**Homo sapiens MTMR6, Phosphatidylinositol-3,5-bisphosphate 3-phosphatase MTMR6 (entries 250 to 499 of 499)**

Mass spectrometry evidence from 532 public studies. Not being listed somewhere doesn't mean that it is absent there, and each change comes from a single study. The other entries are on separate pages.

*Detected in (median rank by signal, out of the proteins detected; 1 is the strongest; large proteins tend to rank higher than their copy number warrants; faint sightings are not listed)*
  HEL92.1.7 cells: rank 3500 of 5800 (1 study)
  T-REx-293 cells: rank 3800 of 7100 (2 studies, 3300 to 4400)
  kidney tubules: rank 3200 of 5000 (1 study)
  Ramos cells: rank 3700 of 6600 (3 studies, 2700 to 4100)
  K562 cells: rank 3900 of 7300 (11 studies, middle half 2400 to 4400)
  SIG-M5 cells: rank 3500 of 5800 (1 study)
  A549-hACE2 cells: rank 3800 of 6700 (1 study)
  H460 cells: rank 3700 of 6500 (1 study)
  iPSC-derived myoblasts: rank 3500 of 5700 (1 study)
  T cells: rank 3100 of 4400 (1 study)
  choroid plexus organoids: rank 3700 of 6300 (1 study)
  peripheral blood mononuclear cells: rank 3700 of 6300 (1 study)
  neural stem cells: rank 4200 of 8400 (2 studies, 3900 to 4600)
  induced neurons: rank 4000 of 7600 (3 studies, 930 to 4500)
  memory T cells: rank 3500 of 5500 (1 study)
  lung: rank 4600 of 9800 (2 studies, 4000 to 5200)
  embryoid bodies: rank 4000 of 7200 (1 study)
  tumor pericytes: rank 3500 of 5600 (1 study)
  HMy2.C1R cells: rank 4100 of 7700 (1 study)
  OPM-2 cells: rank 4200 of 8100 (1 study)
  colorectal tumor: rank 4200 of 8000 (2 studies, 2800 to 5700)
  SD-1 cells: rank 3600 of 5700 (1 study)
  CA1 region of hippocampus: rank 3400 of 5300 (1 study)
  hippocampus: rank 3400 of 5000 (2 studies, 3300 to 3400)
  iPSC-derived neural cells: rank 4300 of 8300 (1 study)
  MCF-7 cells: rank 4000 of 7200 (11 studies, middle half 3200 to 4300)
  luminal progenitor cells: rank 3600 of 5800 (1 study)
  esophagus: rank 3700 of 6000 (1 study)
  BT-20 cells: rank 4300 of 8100 (1 study)
  valve interstitial cells: rank 4200 of 7600 (1 study)
  embryonic stem cells: rank 4500 of 9000 (3 studies, 4000 to 5000)
  UM-UC-3 cells: rank 3400 of 5200 (1 study)
  LX-2 cells: rank 4100 of 7300 (2 studies, 3700 to 4400)
  RS4;11 cells: rank 3700 of 5800 (1 study)
  HCCLM3 cells: rank 3700 of 5800 (1 study)
  SET-2 cells: rank 3700 of 5900 (1 study)
  JJN-3 cells: rank 4400 of 8400 (1 study)
  HT-29 cells: rank 4600 of 9100 (3 studies, 4500 to 6000)
  HUVEC-CS cells: rank 3700 of 5900 (1 study)
  NCI-H660 cells: rank 4700 of 9500 (1 study)
  induced pluripotent stem cells: rank 4300 of 7800 (8 studies, middle half 3700 to 4500)
  IGROV1 cells: rank 3500 of 5200 (1 study)
  kidney cortex: rank 3800 of 6200 (1 study)
  pancreatic neuroendocrine neoplasm: rank 4100 of 7000 (1 study)
  hESC-derived organoids: rank 4100 of 7200 (1 study)
  iPSC-derived midbrain progenitor cells: rank 4000 of 6700 (1 study)
  pancreatic tumor: rank 4400 of 8200 (2 studies, 4400 to 4500)
  OVCAR-8 cells: rank 3800 of 6000 (1 study)
  A549 cells: rank 4200 of 7400 (14 studies, middle half 3000 to 4600)
  SW1463 cells: rank 4600 of 8600 (1 study)
  U-87 MG cells: rank 4400 of 7900 (2 studies, 4200 to 4500)
  CD34+ hematopoietic stem/progenitor cells: rank 4100 of 7000 (1 study)
  DLD-1 cells: rank 4700 of 8900 (3 studies, 4000 to 4700)
  VCaP cells: rank 4200 of 7100 (1 study)
  pancreatic cancer cells: rank 4200 of 7000 (2 studies, 4100 to 4200)
  NB4 cells: rank 3900 of 6000 (1 study)
  LP-1 cells: rank 4500 of 8100 (1 study)
  HAP1 cells: rank 4300 of 7200 (7 studies, 1800 to 5600)
  TT cells: rank 4500 of 8100 (1 study)
  PLB-985 cells: rank 3900 of 5900 (1 study)
  prostate cancer organoids: rank 4200 of 7100 (1 study)
  colon cancer cells: rank 3900 of 6100 (1 study)
  SEM cells: rank 4500 of 8100 (1 study)
  ME-1 cells: rank 3800 of 5800 (1 study)
  medulloblastoma: rank 4400 of 7700 (2 studies, 4200 to 4600)
  HepG2 cells: rank 4600 of 8200 (6 studies, 4200 to 5600)
  pancreatic islets: rank 4200 of 6900 (1 study)
  KG-1 cells: rank 3900 of 6000 (1 study)
  cardiac organoids: rank 4100 of 6600 (1 study)
  MOLT-4 cells: rank 3800 of 5600 (2 studies, 3400 to 4200)
  HEK293 Flp-In cells: rank 4700 of 8400 (1 study)
  iPSC-derived cardiomyocytes: rank 4100 of 6400 (4 studies, 3900 to 5500)
  SW1990 cells: rank 4300 of 7000 (1 study)
  SK-MEL-147 cells: rank 4600 of 8000 (1 study)
  medulloblastoma tumor: rank 4700 of 8300 (1 study)
  UT-7 cells: rank 3900 of 5900 (1 study)
  naive T cells: rank 3800 of 5400 (1 study)
  HaCaT cells: rank 4700 of 8400 (3 studies, 3000 to 5100)
  Calu-3 cells (Homo sapiens with Severe acute respiratory syndrome coronavirus 2): rank 4500 of 7500 (2 studies, 4300 to 4600)
  HFFF-TERT fibroblasts (Homo sapiens with human cytomegalovirus): rank 3900 of 5800 (1 study)
  synovial fibroblasts: rank 4000 of 6000 (1 study)
  leukemic stem/progenitor cells: rank 4600 of 7800 (1 study)
  retinal pigment epithelium: rank 4400 of 7100 (1 study)
  OCI-Ly1 cells: rank 4600 of 7900 (1 study)
  PC-3 cells: rank 4500 of 7500 (3 studies, 4500 to 4600)
  liver sinusoidal endothelial cells: rank 4400 of 6800 (1 study)
  PSN1 cells: rank 5000 of 8900 (1 study)
  KCNR cells: rank 4900 of 8700 (1 study)
  22Rv1 cells: rank 4200 of 6300 (4 studies, 2900 to 4600)
  MDA-MB-231 cells: rank 4300 of 6600 (9 studies, middle half 2100 to 5200)
  melanoma cells: rank 4600 of 7400 (1 study)
  H441 cells: rank 4700 of 7700 (2 studies, 4100 to 5200)
  SKM-1 cells: rank 4100 of 6000 (1 study)
  SW480 cells: rank 4700 of 7900 (5 studies, 3900 to 5500)
  metastatic pancreatic ductal adenocarcinoma tumor: rank 4500 of 7000 (1 study)
  SW620 cells: rank 4400 of 6500 (1 study)
  HPAC cells: rank 4300 of 6100 (1 study)
  SKOV3-IP1 cells: rank 4300 of 6300 (1 study)
  EBC-1 cells: rank 4600 of 7100 (1 study)
  kidney tubulointerstitium: rank 4500 of 6800 (1 study)
  colon goblet cells: rank 4500 of 6800 (1 study)
  PANC-1 cells: rank 4900 of 7800 (3 studies, 4000 to 5100)
  MelJuSo cells: rank 4500 of 6700 (1 study)
  head and neck squamous cell carcinoma tumor: rank 5300 of 9200 (1 study)
  Merkel cell carcinoma xenograft tumor (Homo sapiens with Mus musculus): rank 5700 of 11000 (1 study)
  T-ALL cells: rank 4800 of 7500 (1 study)
  BLM cells: rank 4900 of 7700 (1 study)
  exocrine pancreas: rank 4600 of 6700 (1 study)
  OECM-1 cells: rank 4600 of 6700 (1 study)
  iPSC-derived retinal pigment epithelium: rank 5000 of 7600 (1 study)
  NCI-H1975 cells: rank 5100 of 7900 (1 study)
  DAOY cells: rank 4900 of 7000 (1 study)
  hippocampal graft (Homo sapiens with Mus musculus): rank 5100 of 7600 (1 study)
  QBI-293 cells: rank 4900 of 7000 (1 study)
  mobilized peripheral blood CD34+ cells: rank 5300 of 8300 (1 study)
  OV231 cells: rank 5000 of 7200 (1 study)
  iPSC-derived dopaminergic neurons: rank 5600 of 8800 (1 study)
  293T cells (Homo sapiens with Severe acute respiratory syndrome coronavirus 2): rank 5200 of 7600 (1 study)
  COR-L24 cells: rank 5500 of 8500 (1 study)
  293T cells: rank 5200 of 7600 (1 study)
  A431 cells: rank 5400 of 7900 (1 study)
  cultured cancer cells: rank 5500 of 8300 (1 study)
  KYSE-270 cells: rank 5600 of 8300 (1 study)
  ovarian tumor: rank 5900 of 8900 (1 study)
  MAST109 cells: rank 6000 of 8700 (1 study)

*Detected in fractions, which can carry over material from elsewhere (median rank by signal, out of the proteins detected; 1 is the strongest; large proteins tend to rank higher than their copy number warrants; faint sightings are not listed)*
  foreskin fibroblasts, cytoplasm: rank 1100 of 5900 (1 study)
  fibroblasts, organelles (Homo sapiens with Murine respirovirus): rank 1300 of 6700 (1 study)
  fibroblasts, organelles: rank 1300 of 6700 (1 study)
  angular gyrus, sarkosyl-insoluble fraction: rank 1600 of 7500 (1 study)
  A549 cells, late endosomes (Homo sapiens with Influenza A virus): rank 2000 of 7200 (1 study)
  IMR-90 cells, insoluble fraction: rank 2100 of 7300 (1 study)

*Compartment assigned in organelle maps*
  cytosol, including cytoskeleton: HCC827 cells, MCF7 cells, NCI-H322 cells, U251 cells

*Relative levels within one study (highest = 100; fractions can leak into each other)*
  kidney cancer cell lines 100, thyroid cancer cells 78, skin cancer cell lines 78, central nervous system cancer cell lines 75, down to upper aerodigestive tract cancer cell lines 36
  BT-549 cells 100, LCC2 cells 71, MCF7 cells 71, HCC1187 cells 69, down to HCC70 cells 42
  BT-549 cells 100, MDA-MB-231 cells 65, HCC2157 cells 62, MDA-MB-468 cells 62, down to SUM185PE cells 52
  foreskin fibroblasts 100, embryoid bodies 41, induced pluripotent stem cells 39
  foreskin fibroblasts 100, embryoid bodies 68, embryonic stem cells 55
  MOLM-13 cells 100, MM6 cells 71, Mono-Mac-6 cells 65, ML-2 cells 60, down to Kasumi-1 cells 12
  iPSC-derived endothelial cells 100, HUVEC 84, induced pluripotent stem cells 22
  SK-N-AS cells 100, Jurkat cells 52, CAL-33 cells 46, HEK293T cells 42
  RPE1 cells 100, U2OS cells 62, HEK293T cells 51, HCT116 cells 46
  SNU-387 cells 100, SNU-182 cells 55, PLC/PRF/5 cells 51, HLE cells 50, down to HepG2 cells 27
  MIA PaCa-2 cells 100, AsPC-1 cells 82, SW1990 cells 43, HPAC cells 40, down to Panc 10.05 cells 29
  SNU-387 cells 100, PH5CH-LTm cells 65, PH5CM-LTb1 cells 64, SNU-182 cells 55, down to HepG2 cells 27

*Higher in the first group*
  primary human brain microvascular endothelial cells | paraquat (100 µM, 24 h) vs untreated | 1.6-fold (n=3)
  human Calu-3 cells | SARS-CoV-2 infection (24 h) vs mock | 1.5-fold (n=3)
  human NCI-H1299 lung adenocarcinoma cells | PFN1 overexpression vs empty vector | 2.3-fold (n=3)
  induced hepatocytes differentiated from human iPSCs in culture vs human induced pluripotent stem cells | induced hepatocytes vs iPSCs, both control | 1.7-fold (n=5)
  human hiPSC-derived Ngn2-induced neurons vs human hiPSCs | Ngn2-induced neurons (18 days) vs hiPSCs | 4.7-fold (n=2)
  H9 human embryonic stem cells differentiating into induced neurons by NGN2 induction | day 2 vs day 0 of neuronal differentiation | 1.4-fold (n=2)
  H9 human embryonic stem cells differentiating into induced neurons by NGN2 induction | day 4 vs day 0 of neuronal differentiation | 1.4-fold (n=2)
  H9 human embryonic stem cells differentiating into induced neurons by NGN2 induction | day 6 vs day 0 of neuronal differentiation | 1.4-fold (n=2)
  H9 human embryonic stem cells differentiating into induced neurons by NGN2 induction | day 8 vs day 0 of neuronal differentiation | 1.7-fold (n=2); this study has 2 more such comparisons
  human iPSC-derived cells carrying doxycycline-inducible NGN2, cultured feeder-free | day 7 of neuronal induction vs undifferentiated iPSCs | 1.8-fold (n=3)
  human iPSC-derived cardiomyocytes | day 60 vs day 5 of maturation, cTnC D65A mutant | 2.7-fold (n=3)
  human iPSC-derived endothelial cells vs human induced pluripotent stem cells | iPSC-derived endothelial cells (day 21) vs undifferentiated iPSCs | 4.6-fold (n=3)
  human induced pluripotent stem cells differentiated into keratinocytes in culture | day 17 of differentiation vs day 0 | 1.8-fold (n=5)
  human KOLF2.1J iPSCs differentiated into neurons in culture | day 3 of neuronal differentiation vs undifferentiated iPSCs | 2.3-fold (n=5)
  human KOLF2.1J iPSCs differentiated into neurons in culture | day 7 of neuronal differentiation vs undifferentiated iPSCs | 2.4-fold (n=5)
  human KOLF2.1J iPSCs differentiated into neurons in culture | day 10 of neuronal differentiation vs undifferentiated iPSCs | 2-fold (n=5)
  human NGN3-inducible iPSC-derived neurons (NGN3m line) differentiated in culture | day 3 vs day 0 of doxycycline-induced NGN3 differentiation | 2.3-fold (n=3)
  human NGN3-inducible iPSC-derived neurons (NGN3m line) differentiated in culture | day 5 vs day 0 of doxycycline-induced NGN3 differentiation | 3.5-fold (n=3)
  human K029A melanoma cells | chronic BRAF-inhibitor resistant vs parental, both DMSO-treated | 1.3-fold (n=3)
  lysosomes isolated by Lyso-IP from human K562 CRISPRi cells (total lysosomal extract) | MYLIP knockdown vs non-targeting control | 1.4-fold (n=3)
  human LNCaP prostate cancer cells vs human RWPE-1 benign prostate epithelial cells | LNCaP prostate cancer cells vs benign RWPE-1 cells, both in MEM | 1.8-fold (n=3)
  human LNCaP cells grown in charcoal-stripped serum medium | 10 nM R1881 vs ethanol vehicle | 2.1-fold (n=3)
  human LUHMES cells differentiated towards neurons in culture | day 15 of differentiation vs day 0, wild type | 1.7-fold (n=3)
  human MCF10A cells | TGF-β1 (10 days) vs untreated | 1.4-fold (n=2)
  primary human monocyte-derived macrophages differentiated in vitro from blood CD14+ monocytes | M2c (M-CSF, then IL-10) vs M1 (GM-CSF, then LPS and IFN-γ) | quantified only in M2c (n=4)
  primary human myotubes differentiated in culture from skeletal muscle myoblasts in serum-free medium | day 10 vs day 1 of differentiation, without IGF1 | 2.1-fold (n=4)
  primary human myotubes differentiated in culture from skeletal muscle myoblasts in serum-free medium | day 10 vs day 1 of differentiation, with IGF1 | 2-fold (n=4)
  human induced pluripotent stem cell-derived retinal pigment epithelium monolayers | 48 h after enzymatic dissociation vs undissociated monolayer | 1.3-fold (n=3)
  human SEM B-cell acute lymphoblastic leukemia cells carrying an auxin-inducible degron on CTCF | CTCF degradation by IAA (48 h) vs untreated | 1.4-fold (n=3)
  human VCaP prostate cancer cells after 2 days in hormone-deprived medium | 1 nM R1881 for 28 h vs DMSO | 1.5-fold (n=3)
  human VL-17A cells (HepG2 derivative overexpressing alcohol dehydrogenase and CYP2E1) | 100 mM ethanol for 48 h vs untreated | 1.5-fold (n=5)

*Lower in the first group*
  human 1BR3-hTERT immortalized fibroblasts | 6 Gy irradiation (48 h) vs untreated, in PBRM1 knockout cells | 1.3-fold (n=2)
  primary B cells isolated from human peripheral blood and cultured | EBV infection (4 days) vs uninfected | 1.6-fold (n=3)
  primary B cells isolated from human peripheral blood and cultured | EBV infection (7 days) vs uninfected | 1.7-fold (n=3)
  primary B cells isolated from human peripheral blood and cultured | EBV infection (14 days) vs uninfected | 1.7-fold (n=3)
  primary B cells isolated from human peripheral blood and cultured | EBV infection (28 days) vs uninfected | 1.8-fold (n=3)
  brain organoids derived from human induced pluripotent stem cells | prototypic OROV BeAn infection vs mock | 1.7-fold (n=3)
  brain microvessels isolated from post-mortem human cortex | development group (neonates and infants) vs children and adults | 4.3-fold (n=10)
  human neocortex-derived neuroepithelial stem cell cultures | 30 days of differentiation vs undifferentiated stem cells | 2.5-fold (n=3)
  human neocortex-derived neuroepithelial stem cell cultures | 60 days of differentiation vs undifferentiated stem cells | 4.6-fold (n=3)
  human neocortex-derived neuroepithelial stem cell cultures | 90 days of differentiation vs undifferentiated stem cells | 3.2-fold (n=3)
  human neocortex-derived neuroepithelial stem cell cultures | 120 days of differentiation vs undifferentiated stem cells | 2.4-fold (n=2)
  human HEK293 Flp-In T-REx cells | ATP5MG-tFT expression vs no fusion protein | quantified only in no fusion (n=4)
  FBXO31-knockout human HEK293T cells carrying Shield-1-inducible DD-FLAG-FBXO31 | FBXO31 D334N vs wild-type FBXO31, both induced with Shield-1 for 12 h | 1.4-fold (n=3)
  human HEK293T cells | abasic-modified miR-34a vs negative control siRNA | 1.3-fold (n=5)
  human HEK293T cells | cysteine-free medium vs complete medium (24 h) | 2-fold (n=4)
  human HMC3 microglial cells | narciclasine (24 h) vs DMSO | 1.9-fold (n=3)
  human HMC3 microglial cells | Torin2 (24 h) vs DMSO | 3.2-fold (n=3)
  proliferative early-passage human IMR90 lung fibroblasts | DMAG-17 (3 days) vs untreated | 1.5-fold (n=3)
  human induced pluripotent stem cells 201B7 vs human dermal fibroblasts HDF1388 in culture | iPSC 201B7 vs parental dermal fibroblasts | 2-fold (n=3)
  human Ff-I01 iPSCs differentiated into hepatocyte-like cells in 2D culture | day 11 of differentiation vs day 0 iPSCs | 1.3-fold (n=3)
  immortalized human KM155C25 skeletal muscle satellite cells | differentiation day 1 (24 h) vs proliferating myoblasts (day -1) | 1.4-fold (n=3)
  immortalized human KM155C25 skeletal muscle satellite cells | differentiation day 2 (48 h) vs proliferating myoblasts (day -1) | 1.3-fold (n=3)
  immortalized human KM155C25 skeletal muscle satellite cells | differentiation day 3 (72 h) vs proliferating myoblasts (day -1) | 1.4-fold (n=3)
  immortalized human KM155C25 skeletal muscle satellite cells | differentiation day 4 (96 h) vs proliferating myoblasts (day -1) | 1.5-fold (n=3)
  human PaTu-8902 pancreatic cancer cells | 5 uM brequinar (24 h) vs DMSO | 1.6-fold (n=3)
  human PaTu-8988T pancreatic cancer cells | 5 uM brequinar (24 h) vs DMSO | 1.4-fold (n=3)
  human TIG-3 diploid fibroblasts | hTERT and SV40 T antigen immortalized vs wild type | 3.4-fold (n=4)
  human U937 promonocytic cells | DON plus prostratin vs untreated | 1.4-fold (n=3)

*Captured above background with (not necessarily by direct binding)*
  anti-HA immunoprecipitates from human ARPE19 cells with doxycycline-inducible CLN3-HA | CLN3-HA pull-down in complete medium vs control pull-down | quantified only in CLN3 basal (n=3)
  anti-HA immunoprecipitates from human ARPE19 cells with doxycycline-inducible CLN3-HA | CLN3-HA pull-down under starvation vs control pull-down | quantified only in CLN3 starved (n=3)
  streptavidin pull-downs of biotinylated proteins from human HEK293 Flp-In T-REx cells carrying BirA*-FLAG-HDLBP | BirA*-FLAG-HDLBP induced (doxycycline) vs uninduced, both with biotin | quantified only in HDLBP BioID (n=2)
  streptavidin pull-downs of biotinylated proteins from human HEK293 DPP9 knockout Flp-In T-REx cells | HA-miniTurboID-DPP9 S730A pull-down vs cells without bait, both with thapsigargin | 6-fold (n=2)
  Strep affinity pull-downs from human HEK293T cells | TwinStrep-AMPK alpha1 pull-down vs vector control pull-down | 4.1-fold (n=3)
  streptavidin pull-downs from human HEK293T (Flp-In T-REx 293) cells with tetracycline-induced expression of the biotin ligase BirA*, grown with biotin | PSMC2-BirA* pull-down vs BirA* alone | 3.9-fold (n=4)
  streptavidin pull-downs from human hTERT RPE-1 cells after biotin labelling | OPTN-BirA* pull-down vs BirA* alone | 14-fold (n=2)
  streptavidin pull-downs from human hTERT RPE-1 cells after biotin labelling | OPTN E50K-BirA* pull-down vs BirA* alone | 15-fold (n=2)

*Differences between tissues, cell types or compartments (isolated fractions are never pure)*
  Homo sapiens | cancer-associated fibroblasts vs cancer cell lines | 2.1-fold higher (n=3)
  Homo sapiens CD4+ T cells | nucleus vs cytosol, resting cells | 3.9-fold lower (n=3)
  Homo sapiens CD4+ T cells | membrane/organelle fraction vs cytosol, resting cells | 2.6-fold lower (n=3)
  Homo sapiens | fibroblasts vs iPSCs | 2.5-fold higher (n=3)
  Homo sapiens | foreskin fibroblasts vs H9 embryonic stem cells | 1.7-fold higher (n=3)
  Homo sapiens | foreskin fibroblasts vs HS980 embryonic stem cells | 1.7-fold higher (n=3)
  Homo sapiens | immortalized HCMEC/D3 cells vs primary HBMVEC | 1.7-fold lower (n=3)
  Homo sapiens | HepG2 cells vs PH5CH hepatocytes | 1.7-fold lower (n=3)
  Homo sapiens | HUVECs vs iPSCs | 3.8-fold higher (n=3)
  Homo sapiens | hiPS cells vs HEK293 cells, both carrying inducible KRAB-dCas9 | 5.7-fold lower (n=3)
  Homo sapiens iPSC-derived cortical neurons | neurites vs somata, wild-type ZNF804A | 1.6-fold higher (n=5)
  human neural stem cells | nucleus vs cytosol | 1.6-fold lower (n=4)
  Homo sapiens | RKO cells vs iPSCs | 1.4-fold higher (n=3)
  Homo sapiens | skull vs pelvis | 1.6-fold higher (n=15)
  Homo sapiens | fibroblast-like synoviocytes vs mesenchymal stromal cells | 2.6-fold lower (n=5)
  Homo sapiens | whole adipose tissue vs stromal vascular fraction | 10-fold higher (n=7)

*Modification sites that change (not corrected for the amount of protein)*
  S561 phosphorylation (Q9Y217): human DLD-1 cells | 10% serum (10 min) vs untreated | 1.8-fold higher (n=4)
  S561 phosphorylation (Q9Y217): human foreskin fibroblast HFF-1 cells | monkeypox virus infection (24 h) vs mock | 2.7-fold higher (n=5)
  S561 phosphorylation (Q9Y217): human MCF-7 breast cancer cells | FGF4 (1 h) vs untreated | 1.9-fold higher (n=3)
  S561 phosphorylation (Q9Y217): human ML-1 cells | 10% serum (10 min) vs untreated | 2-fold higher (n=4)
  S561 phosphorylation (Q9Y217): human OVCAR5 ovarian cancer cells | cisplatin for 24 h vs untreated, V5-CT45 cells | 1.7-fold lower (n=4)
  S561 phosphorylation (Q9Y217): human retinal pigment epithelial cells | USP7 inhibitor (4 h) vs untreated | 1.3-fold higher (n=2)
  S561 phosphorylation (Q9Y217): human retinal pigment epithelial cells | okadaic acid vs untreated | 1.8-fold higher (n=3)
  S561 phosphorylation (Q9Y217): human skin-derived mast cells cultured from skin | SCF (8 min) vs untreated | 3.4-fold higher (n=3)
  S561 phosphorylation (Q9Y217): human skin-derived mast cells cultured from foreskin tissue | SCF (8 min) vs untreated | quantified only in SCF 8 min (n=3)
  S561 phosphorylation (Q9Y217): human T24 bladder cancer cells | hypoxia and glucose deprivation vs normoxia and glucose-replete | 2.8-fold lower (n=3)
  S561 phosphorylation (Q9Y217): human U251 glioblastoma cells | 10 µM ALGERNON (72 h) vs untreated | 1.6-fold higher (n=4)
  S589 phosphorylation (Q9Y217): human BL-2 Burkitt lymphoma cells | 30 min anti-IgM stimulation vs unstimulated, both with DMSO solvent | 1.6-fold lower (n=2)
  S589 phosphorylation (Q9Y217): human foreskin fibroblast HFF-1 cells | monkeypox virus infection (24 h) vs mock | 4.6-fold higher (n=5)
  S589 phosphorylation (Q9Y217): human pancreatic ductal adenocarcinoma cells | copanlisib plus subasumstat (24 h) vs vehicle control (24 h) | 1.8-fold lower (n=3)
  S589 phosphorylation (Q9Y217): human retinal pigment epithelial cells | okadaic acid vs untreated | 1.4-fold higher (n=3)
  S589 phosphorylation (Q9Y217): human pluripotent stem cells differentiating into cerebral organoids | 8 days vs 0 min of differentiation | 1.9-fold higher (n=4)
  S589 phosphorylation (Q9Y217): human SW-480 colorectal adenocarcinoma cells | LB-100 (4 µM, 12 h) vs untreated | 1.9-fold higher (n=4)
  S611 phosphorylation (Q9Y217): human DLD-1 cells | 10% serum (10 min) vs untreated | 1.5-fold higher (n=4)
  S611 phosphorylation (Q9Y217): human ML-1 cells | 10% serum (10 min) vs untreated | 2.7-fold higher (n=4)
  S611 phosphorylation (Q9Y217): human PANC-1 pancreatic carcinoma cells | vvDD-IL2 vaccinia virus infection vs mock | 1.5-fold higher (n=4)
  S611 phosphorylation (Q9Y217): human retinal pigment epithelial cells | okadaic acid vs untreated | 3.9-fold higher (n=3)
  S611 phosphorylation (Q9Y217): human RPE1 epithelial cells | DYRK1B-SFB overexpression (doxycycline, 36 h) vs DYRK1B control line | 3.5-fold higher (n=2)
  S611 phosphorylation (Q9Y217): human skin-derived mast cells cultured from skin | SCF (8 min) vs untreated | 2.1-fold lower (n=3)